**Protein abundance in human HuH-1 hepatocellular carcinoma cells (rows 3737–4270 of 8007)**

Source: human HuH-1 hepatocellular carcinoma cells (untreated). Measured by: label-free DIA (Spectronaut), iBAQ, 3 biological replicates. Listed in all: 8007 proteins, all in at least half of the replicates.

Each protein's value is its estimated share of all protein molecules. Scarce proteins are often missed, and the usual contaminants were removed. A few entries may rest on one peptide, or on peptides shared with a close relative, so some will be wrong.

Gene,Amount (ppm)
TERF2,9.7
MFN2,9.7
CLPTM1L,9.7
FKBP9,9.7
PKP4,9.7
TAF15,9.7
DEGS1,9.7
CAPG,9.7
PIGK,9.6
TRADD,9.6
VPS72,9.6
HDDC3,9.6
NVL,9.6
VPS18,9.6
XRCC4,9.6
CDC23,9.6
CAPN5,9.6
GID8,9.6
PPP4R2,9.6
DYNLT1,9.6
CDA,9.6
EEF2K,9.6
NUDT9,9.6
TRIP4,9.6
FCHO2,9.6
UHRF1,9.6
KCT2,9.6
HPF1,9.6
BRI3BP,9.5
EPS15,9.5
BOLA3,9.5
PARVA,9.5
DDX28,9.5
CLCC1,9.5
SPAST,9.5
MNAT1,9.5
TOR1B,9.5
ACBD6,9.5
ITGAV,9.4
USP4,9.4
TAB1,9.4
VPS16,9.4
SPATS2,9.4
YBX3,9.4
STX18,9.4
LUM,9.4
MICOS10,9.4
MICU2,9.4
GCH1,9.4
MBD1,9.4
MMP14,9.4
ARHGAP12,9.4
RRP36,9.4
ALG12,9.4
DNM1,9.4
MAFG,9.4
GATAD2A,9.4
KDM3B,9.3
ARL15,9.3
ATP11B,9.3
POGLUT1,9.3
PTPN12,9.3
REEP3,9.3
TRAPPC11,9.3
PBXIP1,9.3
SUGP2,9.3
CTU1,9.3
EPS8,9.3
MAPKAPK2,9.3
SCLY,9.2
ZNF638,9.2
CEP55,9.2
NIPA1,9.2
MRPS18C,9.2
GPD1,9.2
EI24,9.2
PTPRF,9.2
QRSL1,9.2
RFWD3,9.2
COMTD1,9.1
NT5DC2,9.1
TCF25,9.1
GTF3C4,9.1
STIL,9.1
RBFOX2,9.1
RACGAP1,9
PLEKHA6,9
RAB23,9
RHOB,9
UEVLD,9
WDR11,9
UBR5,9
COX6A1,9
RIMOC1,9
CAPN7,9
ERGIC2,9
CD59,9
TRIM24,9
CHAC2,9
BACC1,9
MAGEA4,8.9
TUBB3,8.9
CDIPT,8.9
GTF2H2,8.9
SH3BP4,8.9
PLCB3,8.9
FUCA2,8.9
ELP4,8.9
COQ5,8.9
PSMB10,8.9
SNX7,8.9
TIMM17A,8.9
YIPF3,8.9
INTS13,8.9
ASH2L,8.9
CLASP2,8.9
GLMN,8.9
PROSER2,8.9
DIS3L2,8.9
WASHC2A,8.9
EXOG,8.9
AAMDC,8.9
MPC1,8.9
RETSAT,8.8
SLC4A1AP,8.8
CHM,8.8
PDCD2,8.8
PLOD1,8.8
OSBPL3,8.8
RAF1,8.8
CDC42EP4,8.8
RNF214,8.8
SPC25,8.8
HNRNPLL,8.8
FKBP15,8.7
RPS6KA1,8.7
SOAT1,8.7
UBIAD1,8.7
CHAF1A,8.7
GSK3A,8.7
CYP2C9,8.7
NUCB2,8.7
NEMF,8.7
RBM33,8.7
NSL1,8.7
COA1,8.7
MTM1,8.7
UBQLN4,8.7
COMMD10,8.7
FITM2,8.6
TIMM21,8.6
TSPAN8,8.6
CHD8,8.6
EXOC1,8.6
POLRMT,8.6
TRIM31,8.6
VWA8,8.6
ORC2,8.6
MTCL2,8.6
PPP2R5C,8.6
SDHAF2,8.6
YBEY,8.6
TMEM165,8.6
GPX4,8.6
FAM133B,8.6
BDH2,8.6
ARHGEF12,8.6
MBOAT7,8.6
GOLPH3L,8.6
TBP,8.6
AGPAT5,8.6
RNASEH1,8.5
GTF2E2,8.5
TMX3,8.5
QSOX2,8.5
PEX11B,8.5
SMPD4,8.5
EXOC8,8.5
LRRC1,8.5
PXMP2,8.5
MBLAC2,8.5
TBC1D17,8.5
RNASEH2B,8.5
SFXN3,8.5
ARHGAP29,8.5
PSME4,8.5
PEX3,8.5
CDKAL1,8.5
QPCTL,8.4
FDX1,8.4
SDF4,8.4
NUCB1,8.4
WASHC5,8.4
RCOR1,8.4
EOGT,8.4
RIPK1,8.4
HINT3,8.4
CARNMT1,8.4
SDAD1,8.4
TMTC3,8.4
SUZ12,8.4
WASHC4,8.4
YOD1,8.4
SMARCA2,8.4
TARBP2,8.4
TMEM50A,8.4
NCAM1,8.4
PBRM1,8.4
RWDD1,8.4
PRKAA2,8.4
ARRB2,8.4
FHIP2A,8.4
SEC11C,8.4
COG1,8.3
GRIPAP1,8.3
PTBP2,8.3
ZFP36L1,8.3
LRRC20,8.3
RPS6KB2,8.3
VRK2,8.3
TSPAN31,8.3
LIPA,8.3
TCEAL4,8.3
CNOT10,8.3
GALNT1,8.3
ZC3H4,8.3
UQCC5,8.3
EARS2,8.3
IPO11,8.3
DMAC1,8.3
ELP5,8.3
GOLIM4,8.3
STK38,8.3
LRBA,8.3
IRAK1,8.3
GDAP1,8.3
RXRA,8.3
ABCB1,8.2
POGLUT2,8.2
CNOT7,8.2
CCDC43,8.2
POLR3G,8.2
GSTZ1,8.2
USP22,8.2
WRAP53,8.2
CYSTM1,8.2
CXorf38,8.2
ZNF787,8.2
ELP2,8.2
GTF3C1,8.2
PINX1,8.2
BRPF3,8.2
PFN3,8.2
CLASP1,8.2
SCRN3,8.2
SLC27A2,8.2
WDR44,8.2
RPUSD2,8.2
SAAL1,8.1
CHKA,8.1
MTPAP,8.1
NEDD4,8.1
DOCK7,8.1
ZCCHC3,8.1
RAD23A,8.1
ERLEC1,8.1
CLK1,8.1
MAK16,8.1
NUSAP1,8.1
SPAG5,8.1
RBMXL1,8.1
ACAP2,8.1
PLXNB2,8.1
ODR4,8.1
FAM169A,8.1
PACS1,8
GNAQ,8
FOXA1,8
IFRD1,8
DPH1,8
BLOC1S4,8
ORMDL3,8
FAM32A,8
RPF1,8
UPP1,8
VPS33A,8
XIAP,8
PXN,8
ATRIP,8
STRN4,8
MTMR10,8
HTRA2,8
ZMYM3,8
PPP6R1,8
KLHDC4,8
ADH4,8
COBLL1,8
GUSB,7.9
ZFAND5,7.9
TRIM47,7.9
POLD3,7.9
RSRC2,7.9
MAGEA1,7.9
PPP2R5E,7.9
COG5,7.9
GABARAP,7.9
AURKAIP1,7.9
OPA3,7.9
PSMB9,7.9
GM2A,7.9
SLC25A12,7.9
ZNF512,7.9
FAM241A,7.9
MBNL3,7.9
TMEM209,7.8
ERCC6L,7.8
CHAMP1,7.8
GOLGA4,7.8
ARHGAP5,7.8
FASTKD2,7.8
TP53,7.8
RBM5,7.8
RHOF,7.8
ZBTB8OS,7.8
GPR108,7.8
PPP4R3B,7.8
SDCBP2,7.8
SPPL2A,7.8
NUP188,7.8
WDR73,7.8
GPHN,7.8
STARD7,7.8
WDR26,7.8
ASCC3,7.8
GAK,7.7
USP36,7.7
RNF126,7.7
VPS50,7.7
SMYD3,7.7
DCAF6,7.7
TMBIM1,7.7
NHEJ1,7.7
FRK,7.7
GLTP,7.7
NEDD4L,7.7
CAMK1,7.7
ANKZF1,7.7
PTGR2,7.7
TTC5,7.6
TTK,7.6
AVEN,7.6
STEEP1,7.6
TAF7,7.6
STAP2,7.6
BAIAP2,7.6
PLEKHF2,7.6
RSRC1,7.6
SPATA20,7.6
CHAF1B,7.6
TMLHE,7.6
YEATS4,7.6
DHX37,7.6
MPP1,7.6
TAF4,7.6
ORC6,7.6
CHEK2,7.6
P4HA2,7.6
SYNJ2,7.6
DMAC2,7.6
SZRD1,7.5
MECR,7.5
BCAT1,7.5
DCAF1,7.5
POGZ,7.5
ECT2,7.5
TRAM1,7.5
AKAP17A,7.5
PEX13,7.5
DESI1,7.5
SIL1,7.5
GALNT7,7.5
HRAS,7.5
BOD1,7.5
CANT1,7.5
CHST13,7.5
ATG4B,7.5
RAD51AP1,7.5
BUD13,7.5
SPDL1,7.5
CDH1,7.5
MICU1,7.5
SHOC2,7.5
VMA12,7.4
SEL1L,7.4
TACC2,7.4
DTD1,7.4
HABP2,7.4
ORC5,7.4
CD151,7.4
MAP3K20,7.4
TOMM7,7.4
CIP2A,7.4
GTF2A1,7.4
PARD3,7.4
TBC1D5,7.4
BRD8,7.4
POLR1B,7.4
TRIP11,7.4
USP24,7.4
WARS2,7.4
CYP2S1,7.4
MED15,7.4
NECAP1,7.3
FNBP1,7.3
CHMP4C,7.3
WAPL,7.3
DSCC1,7.3
SP1,7.3
UBQLN2,7.3
GFER,7.3
BCL7B,7.3
PRKACB,7.3
APOBEC3B,7.3
GCC2,7.3
KIFC1,7.3
LLGL1,7.3
PIK3C2A,7.3
COG8,7.3
RPAP1,7.3
CSRP2,7.3
REPS1,7.3
DHRS3,7.3
WDR91,7.3
ARFRP1,7.3
GATC,7.3
URM1,7.3
MOCOS,7.3
CCNB2,7.2
GPATCH1,7.2
ACTN3,7.2
BCL7A,7.2
FAM114A2,7.2
MTERF3,7.2
PRRC2A,7.2
LLGL2,7.2
TLE5,7.2
CXADR,7.2
LIMD1,7.2
SCRN2,7.2
CWF19L2,7.2
RCOR3,7.2
SHCBP1,7.2
MDC1,7.2
OARD1,7.2
SPTY2D1,7.2
RRAGB,7.2
ZCCHC8,7.1
DHX57,7.1
PDF,7.1
PARL,7.1
PAAF1,7.1
VMA22,7.1
TAOK1,7.1
ORM2,7.1
COMMD9,7.1
CDKN2AIP,7.1
FLNC,7.1
SFXN2,7.1
KDM8,7.1
STX16,7.1
BCL10,7.1
IFRD2,7.1
POLR3K,7
LIPC,7
ARAF,7
FXN,7
CLN6,7
CHMP7,7
POTEJ,7
GPRC5C,7
ID1,7
HLTF,7
TAF6,7
ZFYVE19,7
XPA,7
CNOT4,7
SLC25A32,7
PTDSS1,7
MTMR6,7
SCPEP1,7
GEMIN7,7
POLR2D,7
APOBEC3C,6.9
MIEN1,6.9
PEG10,6.9
SUN1,6.9
TAF4B,6.9
GEM,6.9
ATP6V1H,6.9
CCNH,6.9
NGLY1,6.9
FTCD,6.9
RIF1,6.9
PTPMT1,6.9
MED18,6.9
TRUB2,6.9
CENPS,6.9
LIMCH1,6.9
GPC6,6.9
CALCOCO2,6.9
PHF3,6.9
CYB561D2,6.8
ARL6IP4,6.8
PPP3CB,6.8
ADGRE5,6.8
FCF1,6.8
MKRN2,6.8
KAT7,6.8
SSH3,6.8
NFXL1,6.8
PEX14,6.8
PDPR,6.8
PARP12,6.8
FAM83G,6.8
GOLM2,6.8
RHOT1,6.8
PCBD2,6.8
SLBP,6.8
SPNS1,6.8
ANO10,6.8
HSD17B8,6.8
EIF1AY,6.8
FBXO3,6.8
FRRS1,6.7